Decanoyl-CoA

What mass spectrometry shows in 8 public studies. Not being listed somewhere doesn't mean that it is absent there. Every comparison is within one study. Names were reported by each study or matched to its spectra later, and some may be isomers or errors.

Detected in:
infected red blood cells (Plasmodium falciparum with Homo sapiens) [4 studies]
liver (Mus musculus) [2 studies]
infected red blood cells (Plasmodium falciparum) [1 study]
heart (Rattus norvegicus) [1 study]
liver (Rattus norvegicus) [1 study]

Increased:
AZD0156 (10x IC50, 2.5 h) vs no drug — magnetically purified Plasmodium falciparum 3D7-infected red blood cells — 1.8x (n=3)